# 50S ribosomal protein L25 (rplY), Staphylococcus aureus

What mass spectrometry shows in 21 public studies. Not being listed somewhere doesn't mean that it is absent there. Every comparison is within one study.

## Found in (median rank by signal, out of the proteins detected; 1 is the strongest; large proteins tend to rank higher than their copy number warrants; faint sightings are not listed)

  cultured cells  rank 45 of 1300 (18 studies, middle half 27 to 88)

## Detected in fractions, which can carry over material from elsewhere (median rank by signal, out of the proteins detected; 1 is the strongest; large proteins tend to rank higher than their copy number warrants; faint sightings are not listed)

  cultured cells, culture medium  rank 59 of 590 (3 studies, 56 to 130)
  cultured cells, cell surface  rank 110 of 630 (2 studies, 96 to 120)

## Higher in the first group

  Staphylococcus aureus USA300 JE2 strains grown in Mueller-Hinton broth | monensin-resistant mutant 2 vs susceptible parent strain | 1.4-fold (n=2)
  Staphylococcus aureus USA300 JE2 strains grown in Mueller-Hinton broth | monensin-resistant mutant 4 vs susceptible parent strain | 1.4-fold (n=2)

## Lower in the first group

  Staphylococcus aureus NCTC 8325 cultures in stationary growth phase | 3.13 µM I16 vs DMSO, stationary phase | 1.6-fold (n=3)
  secreted proteins from Staphylococcus aureus USA300 LAC cultures grown in TSB | 16 h vs 3 h of growth | 19-fold (n=4)
  Staphylococcus aureus USA300 JE2 cultures in BHI broth | cefazolin (16 µg/mL) vs untreated | 1.9-fold (n=3)
  Staphylococcus aureus JE2 (MRSA) cultures grown on agar | growth on bovine serum vs growth on BHI | 2.3-fold (n=5)
  Staphylococcus aureus JE2 (MRSA) cultures grown on agar | growth in milk vs growth on BHI | 3.9-fold (n=5)
  Staphylococcus aureus JE2 (MRSA) cultures grown on agar | growth in milk vs growth on bovine serum | 1.6-fold (n=5)

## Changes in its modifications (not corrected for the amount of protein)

  S67 phosphorylation (Q2G0S0): Staphylococcus aureus NCTC 8325 cells | stp deletion vs wild type, both at pH 5.5 | 1.8-fold higher (n=4)
  T36 phosphorylation (Q2G0S0): Staphylococcus aureus NCTC 8325 cells | acidic pH 5.5 vs pH 7.4, wild type | 2.2-fold higher (n=4)
  Y32 phosphorylation (Q2G0S0): Staphylococcus aureus cultures exposed to acidic DMEM | stp deletion vs wild type | 2.2-fold lower (n=4)
  Y34 phosphorylation (Q2G0S0): Staphylococcus aureus cultures exposed to acidic DMEM | stp deletion vs wild type | 2-fold lower (n=4)
  Y34 phosphorylation (Q2G0S0): Staphylococcus aureus NCTC 8325 cells | acidic pH 5.5 vs pH 7.4, wild type | quantified only in WT pH 5.5 (n=4)